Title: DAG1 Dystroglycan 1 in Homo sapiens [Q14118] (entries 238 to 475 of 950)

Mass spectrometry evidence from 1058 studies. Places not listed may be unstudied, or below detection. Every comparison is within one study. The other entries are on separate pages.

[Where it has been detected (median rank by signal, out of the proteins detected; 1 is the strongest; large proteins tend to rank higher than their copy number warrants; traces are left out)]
  skin	no. 1700 of 3700 (5 studies, 1200 to 2200)
  MDA-MB-231-LM2 cells	no. 2100 of 5600 (1 study)
  Calu-3 cells (Homo sapiens with Severe acute respiratory syndrome coronavirus 2)	no. 2400 of 7400 (4 studies, 2300 to 2500)
  OECM-1 cells	no. 2300 of 6700 (1 study)
  premotor cortex	no. 1700 of 3700 (1 study)
  myotubes	no. 1400 of 2500 (3 studies, 1200 to 1500)
  brown adipocytes	no. 1600 of 3100 (1 study)
  cultured breast cell line	no. 2400 of 6900 (1 study)
  NCI-H929 cells	no. 2600 of 8500 (1 study)
  hepatocyte spheroids	no. 1700 of 3400 (2 studies, 1100 to 2200)
  ovarian clear cell carcinoma cells	no. 2200 of 6100 (1 study)
  CHME3 cells	no. 1800 of 3800 (1 study)
  esophagus	no. 2200 of 6000 (1 study)
  A549-ACE2 cells (Homo sapiens with Severe acute respiratory syndrome coronavirus 2)	no. 2200 of 5700 (3 studies, 1900 to 2600)
  embryonic stem cells	no. 2500 of 7200 (5 studies, 1300 to 3600)
  KM12C cells	no. 2400 of 6800 (1 study)
  hippocampus	no. 1900 of 4200 (3 studies, 1800 to 3100)
  COR-L24 cells	no. 2700 of 8500 (1 study)
  H1944 cells	no. 1500 of 2700 (1 study)
  DLD-1 cells	no. 2000 of 4600 (7 studies, 1100 to 3400)
  liver	no. 2000 of 4900 (15 studies, middle half 1900 to 2300)
  MelJuSo cells	no. 2100 of 5000 (2 studies, 1800 to 2300)
  bone marrow mesenchymal stromal cells	no. 2000 of 4800 (2 studies, 1400 to 2700)
  A549-ACE2 cells	no. 2200 of 5700 (3 studies, 2100 to 2400)
  MO3.13 cells	no. 1400 of 2400 (2 studies, 1100 to 1700)
  pelvis bone marrow	no. 2200 of 5500 (1 study)
  AGS cells	no. 2400 of 6400 (2 studies, 2100 to 2600)
  glioblastoma tumor	no. 1700 of 3100 (1 study)
  liver endothelial cells	no. 2700 of 8400 (1 study)
  blood outgrowth endothelial cells	no. 2700 of 8300 (1 study)
  blastocyst	no. 2200 of 5800 (1 study)
  ovarian carcinoma	no. 2000 of 4400 (1 study)
  3D bone model	no. 1700 of 3300 (1 study)
  prostate	no. 2000 of 4700 (2 studies, 990 to 3100)
  neural progenitor cells	no. 2600 of 7500 (2 studies, 2200 to 2900)
  osteoblasts	no. 2500 of 7100 (1 study)
  aortic endothelial cells	no. 2300 of 6100 (2 studies, 1800 to 2900)
  iPSC-derived cortical neurons	no. 2200 of 5500 (2 studies, 2100 to 2300)
  KCNR cells	no. 2800 of 8700 (1 study)
  cortical organoids	no. 2100 of 4900 (3 studies, 1800 to 2300)
  LS1034 cells	no. 2700 of 7900 (1 study)
  neural stem cells	no. 2700 of 8400 (2 studies, 2200 to 3300)
  adrenal gland	no. 2400 of 6300 (3 studies, 2100 to 2500)
  kidney endothelial cells	no. 2800 of 8500 (1 study)
  iPSC-derived neural cells	no. 2700 of 8300 (1 study)
  lung endothelial cells	no. 2800 of 8500 (1 study)
  kidney	no. 1900 of 3900 (5 studies, 1000 to 2400)
  pancreas	no. 1800 of 3600 (6 studies, 1100 to 2700)
  bronchial epithelial cells (Homo sapiens with Severe acute respiratory syndrome-related coronavirus)	no. 2200 of 5400 (1 study)
  1321N1 cells	no. 3100 of 11000 (1 study)
  HCT116 cells	no. 2300 of 5800 (27 studies, middle half 1900 to 2600)
  DU145 cells	no. 2400 of 6200 (2 studies, 1800 to 3000)
  ovarian tumor	no. 2600 of 7300 (3 studies, 2100 to 2800)
  nasal mucosa	no. 1900 of 4000 (1 study)
  SQ20B cells	no. 1700 of 3200 (1 study)
  DKFZ-BT66 cells	no. 2300 of 5700 (1 study)
  pancreatic neuroendocrine neoplasm	no. 2600 of 7000 (1 study)
  rectal cancer	no. 1900 of 4000 (1 study)
  internal thoracic artery endothelial cells	no. 1700 of 3000 (1 study)
  fibroblastic foci	no. 1600 of 2700 (1 study)
  lung	no. 2000 of 4000 (8 studies, middle half 1200 to 2500)
  BT-474 cells	no. 2400 of 6100 (3 studies, 2200 to 2600)
  ReN-derived astrocytes	no. 1500 of 2300 (1 study)
  substantia nigra	no. 2200 of 5000 (2 studies)
  prostate tumor orthograft (Homo sapiens with Mus musculus)	no. 1700 of 3000 (1 study)
  bronchial epithelial cells	no. 2300 of 5500 (1 study)
  HAP1 cells	no. 2600 of 7100 (10 studies, middle half 2300 to 3100)
  MDA-MB-468 cells	no. 2500 of 6200 (4 studies, 2200 to 3300)
  brainstem organoids	no. 1700 of 3000 (1 study)
  colorectal tumor	no. 2800 of 8000 (2 studies, 2400 to 3300)
  brain endothelial cells	no. 2900 of 8500 (1 study)
  frontal cortex	no. 1900 of 3700 (5 studies, 600 to 2600)
  293T cells (Homo sapiens with Severe acute respiratory syndrome coronavirus 2)	no. 2800 of 7600 (1 study)
  PANC-1 cells	no. 2700 of 7200 (4 studies, 2400 to 3400)
  MCF-7 cells	no. 2500 of 5900 (21 studies, middle half 2000 to 3100)
  peripheral blood mononuclear cells	no. 2500 of 6300 (3 studies, 1500 to 2800)
  liver spheroids	no. 2500 of 5900 (1 study)
  MCF10A cells	no. 2600 of 6800 (6 studies, 1200 to 3300)
  dentate gyrus	no. 2300 of 4900 (1 study)
  uterine fluid	no. 1600 of 2400 (1 study)
  temporal cortex	no. 2200 of 4800 (2 studies, 2100 to 2400)
  SNU-423 cells	no. 2600 of 6600 (1 study)
  HFFF2 cells	no. 2700 of 6700 (1 study)
  Hep3B2.1-7 cells	no. 2600 of 6600 (1 study)
  tumor	no. 2600 of 6200 (1 study)
  cultured cancer cells	no. 3000 of 8300 (1 study)
  293T cells	no. 2400 of 5400 (2 studies, 2200 to 2600)
  HEK293T cells (Homo sapiens with Severe acute respiratory syndrome coronavirus 2)	no. 2400 of 5200 (1 study)
  HT-1080 cells	no. 3000 of 8500 (2 studies, 2400 to 3700)
  giant cell tumor of bone cells	no. 2800 of 7000 (1 study)
  BJ-5ta cells	no. 2700 of 6400 (1 study)
  cerebellum	no. 1900 of 3300 (2 studies)
  bronchial epithelial cells (Homo sapiens with Severe acute respiratory syndrome coronavirus 2)	no. 2400 of 5400 (1 study)
  cardiac microtissue	no. 1900 of 3300 (1 study)
  AC16 cells	no. 2700 of 6500 (2 studies, 2200 to 3200)
  coronary artery endothelial cells	no. 2300 of 4700 (3 studies, 1100 to 2700)
  Caco-2 cells	no. 2600 of 6000 (4 studies, 1500 to 3600)
  glioblastoma cells	no. 2900 of 7200 (3 studies, 1900 to 3700)
  HCCLM3 cells	no. 2600 of 5800 (1 study)
  LN-229 cells	no. 1800 of 2900 (1 study)
  A375 cells	no. 2600 of 6000 (9 studies, middle half 2300 to 2800)
  brainstem	no. 2100 of 4000 (1 study)
  HSMM-C3 cells	no. 2200 of 4100 (1 study)
  BT-549 cells	no. 2900 of 7200 (2 studies, 2200 to 3600)
  hepatic stellate cells	no. 2700 of 6400 (1 study)
  adrenal medulla	no. 1700 of 2400 (1 study)
  HEK293T cells	no. 2700 of 6300 (28 studies, middle half 2000 to 3400)
  endothelial colony forming cells	no. 3100 of 8300 (1 study)
  neural stem cell spheroids	no. 1800 of 2600 (1 study)
  ChiPS4 cells	no. 2100 of 3900 (1 study)
  bladder cancer cell lines	no. 2400 of 4900 (1 study)
  MDA-MB-231 cells	no. 2400 of 4900 (28 studies, middle half 2000 to 2900)
  HFFF-TERT fibroblasts (Homo sapiens with Human betaherpesvirus 5)	no. 2900 of 7000 (2 studies, 2100 to 3700)
  NT2-D1 cells	no. 2400 of 4800 (1 study)
  Huh7 xenograft tumor (Homo sapiens with Mus musculus)	no. 2300 of 4400 (1 study)
  pancreatic stellate cells	no. 2300 of 4200 (1 study)
  choroid plexus organoids	no. 2800 of 6300 (1 study)
  dental pulp stem cells	no. 2300 of 4400 (1 study)
  brain microvascular endothelial cells	no. 2400 of 4900 (5 studies, 2000 to 2900)
  A549-hACE2 cells (Homo sapiens with Severe acute respiratory syndrome coronavirus 2)	no. 2900 of 6700 (1 study)
  HUVEC	no. 3000 of 7500 (4 studies, 2400 to 3100)
  Hs 578T cells	no. 2600 of 5600 (2 studies, 1600 to 3700)
  A549-hACE2 cells	no. 2900 of 6700 (1 study)
  HT-29 cells	no. 3200 of 8300 (4 studies, 1400 to 5100)
  bone marrow mesenchymal progenitor cells	no. 2100 of 3500 (1 study)
  colon goblet cells	no. 2900 of 6800 (1 study)
  medulloblastoma tumor	no. 3200 of 8300 (1 study)
  iPSC-derived cardiomyocyte differentiation culture	no. 2300 of 4400 (1 study)
  GAMG cells	no. 3000 of 7000 (2 studies, 2600 to 3300)
  OCI-Ly1 cells	no. 3200 of 7900 (1 study)
  HEK293A cells	no. 2400 of 4400 (1 study)
  dermal microvascular endothelial cells	no. 2900 of 6700 (2 studies, 2300 to 3500)
  A549 cells (Homo sapiens with Severe acute respiratory syndrome coronavirus 2)	no. 2300 of 4100 (4 studies, 1900 to 2700)
  intestinal epithelial cell monolayers	no. 2600 of 5500 (1 study)
  Huh7 cells (Homo sapiens with MERS coronavirus)	no. 3000 of 6900 (1 study)
  OCI-AML3 cells	no. 2400 of 4300 (1 study)
  Panc 10.05 cells	no. 2700 of 5500 (1 study)
  lung adenocarcinoma cells	no. 3000 of 7100 (2 studies, 2600 to 3400)
  BT40 cells	no. 2500 of 4600 (1 study)
  iPSC-derived neuronal cells	no. 3200 of 7600 (1 study)
  NCI-H660 cells	no. 3500 of 9500 (1 study)
  monocyte-derived macrophages	no. 2100 of 3300 (2 studies, 1300 to 2900)
  SUM159PT cells	no. 2700 of 5600 (5 studies, 2000 to 3600)
  melanoma	no. 3100 of 7400 (2 studies)
  H4 neuroglioma cells	no. 2100 of 3500 (1 study)
  VCaP cells	no. 3100 of 7100 (1 study)
  A549 cells (Homo sapiens with Influenza B virus)	no. 2700 of 5300 (1 study)
  DKFZ-BT40 cells	no. 2700 of 5600 (1 study)
  prostate cancer cells	no. 3100 of 7100 (3 studies, 790 to 3300)
  frontal lobe	no. 2000 of 2900 (1 study)
  high-grade glioma	no. 2500 of 4600 (1 study)
  lung tumor	no. 3000 of 6600 (3 studies, 2000 to 4200)
  A-498 cells	no. 3200 of 7400 (1 study)
  UPMM2 cells	no. 2000 of 3000 (1 study)
  parietal cortex	no. 2300 of 3700 (1 study)
  KM12SM cells	no. 3100 of 6700 (1 study)
  PEO1 cells	no. 3000 of 6300 (1 study)
  fibroblasts (Homo sapiens with Human betaherpesvirus 5)	no. 3100 of 6900 (1 study)
  A549 cells	no. 3000 of 6300 (19 studies, middle half 2400 to 3900)
  NCI-H838 cells	no. 2100 of 3100 (1 study)
  adipose-derived stem cells	no. 2100 of 3100 (1 study)
  HPNE cells	no. 2700 of 4900 (1 study)
  lung microvascular endothelial cells	no. 2600 of 4600 (1 study)
  dermal lymphatic endothelial cells	no. 2600 of 4600 (1 study)
  cardiac fibroblasts	no. 2400 of 3900 (1 study)
  MRC-5 cells	no. 2300 of 3500 (1 study)
  mesenchymal stem cells	no. 3100 of 6800 (1 study)
  22Rv1 cells	no. 2900 of 5600 (6 studies, 730 to 4100)
  HEK293 cells	no. 3200 of 7000 (30 studies, middle half 2600 to 4100)
  white matter	no. 2300 of 3600 (3 studies, 380 to 2400)
  iPSC-derived astrocytes	no. 3200 of 6800 (4 studies, 830 to 3700)
  breast tumor	no. 3200 of 6700 (1 study)
  kidney tubules	no. 2700 of 5000 (1 study)
  GSC456 glioblastoma stem cells	no. 3200 of 7000 (1 study)
  iPSC-derived midbrain dopaminergic neurons	no. 3200 of 6800 (2 studies, 2300 to 4100)
  A549 cells (Homo sapiens with Influenza A virus)	no. 3300 of 7100 (4 studies, 2800 to 4400)
  A673 cells	no. 3100 of 6300 (1 study)
  Tig120 fibroblasts	no. 2300 of 3500 (1 study)
  osteosarcoma cells	no. 3300 of 7100 (1 study)
  U937 cells	no. 2700 of 4600 (2 studies, 2200 to 3100)
  H441 cells	no. 2900 of 5500 (2 studies, 1900 to 3900)
  liver metastasis	no. 3300 of 7000 (1 study)
  bone marrow mesenchymal stem cells	no. 3300 of 7100 (1 study)
  lentoid bodies	no. 3700 of 8700 (1 study)
  TT cells	no. 3600 of 8100 (1 study)
  spleen	no. 2300 of 3200 (1 study)
  LM3 cells	no. 2900 of 5300 (1 study)
  SU.86.86 cells	no. 3500 of 7900 (1 study)
  HaCaT cells	no. 3700 of 8400 (3 studies, 2000 to 4700)
  medulloblastoma	no. 3500 of 7700 (2 studies, 3200 to 3800)
  head and neck squamous cell carcinoma tumor	no. 3800 of 9200 (1 study)
  bone marrow plasma cells	no. 3100 of 5900 (1 study)
  NCI-H292 cells	no. 3100 of 6000 (1 study)
  LGG275 astrocytoma cells	no. 2900 of 5300 (1 study)
  MIA PaCa-2 cells	no. 3200 of 6100 (8 studies, middle half 2600 to 3600)
  OV81.2 cells	no. 3400 of 7200 (1 study)
  Expi293F cells	no. 2400 of 3400 (1 study)
  SK-MEL-239 cells	no. 2800 of 4700 (1 study)
  RC-K8 cells	no. 3600 of 7800 (1 study)
  RPTEC/TERT1 cells	no. 2600 of 4000 (1 study)
  NB1 cells	no. 3800 of 8300 (2 studies, 3700 to 3900)
  HBEC3-KT cells	no. 2800 of 4600 (1 study)
  pancreatic duct-like organoids	no. 3000 of 5200 (2 studies, 2100 to 3900)
  telencephalic organoids	no. 3200 of 5900 (1 study)
  foreskin fibroblasts	no. 3600 of 7200 (1 study)
  RKO cells	no. 3500 of 7100 (4 studies, 2600 to 4700)
  THP-1 cells	no. 3300 of 6200 (3 studies, 2000 to 3800)
  embryoid bodies	no. 3600 of 7200 (1 study)
  jejunal enteroids	no. 3500 of 6700 (1 study)
  transplanted colon organoids	no. 2900 of 4700 (1 study)
  MCF7 and T47D cells	no. 3700 of 7400 (1 study)
  SW480 cells	no. 3500 of 6700 (6 studies, 2200 to 5300)
  iPSC-derived cardioids	no. 2900 of 4600 (1 study)
  endometrium	no. 2700 of 4000 (1 study)
  SW1990 cells	no. 3700 of 7000 (1 study)
  KM12 cells	no. 3300 of 5500 (2 studies, 2600 to 3900)
  cholangiocytes	no. 3800 of 7500 (1 study)
  entorhinal cortex	no. 3100 of 4800 (1 study)
  perirhinal cortex	no. 3100 of 4900 (1 study)
  Capan-2 cells	no. 3100 of 4900 (1 study)
  SEM cells	no. 4100 of 8100 (1 study)
  IMR-90 cells	no. 3900 of 7500 (1 study)
  HFFF2 cells (Homo sapiens with Human betaherpesvirus 5)	no. 3700 of 6800 (1 study)
  T-REx-293 cells	no. 4300 of 8900 (1 study)
  CA1 region of hippocampus	no. 3300 of 5300 (1 study)
  SNU-C5 cells (Homo sapiens with Escherichia coli)	no. 4400 of 9100 (1 study)
  SNU-C5 cells	no. 4100 of 8000 (1 study)
  pancreatic cancer cells	no. 3600 of 5900 (2 studies, 2500 to 4600)
  DAOY cells	no. 3900 of 7000 (1 study)
  iPSC-derived neurons	no. 3900 of 6800 (4 studies, 1900 to 4900)
  H4 cells	no. 3400 of 5100 (1 study)
  IGROV1 cells	no. 3400 of 5200 (1 study)
  iPSC-derived endothelial cells	no. 3900 of 6700 (1 study)
  A549 cells (Homo sapiens with Human adenovirus C serotype 5)	no. 3600 of 5600 (1 study)
  fibroblasts (Homo sapiens with human cytomegalovirus)	no. 3900 of 6600 (1 study)
  SH-SY5Y cells	no. 4400 of 8600 (8 studies, middle half 4300 to 4800)
  RCC4 cells	no. 3800 of 6300 (1 study)
  LS174T cells	no. 3700 of 6000 (1 study)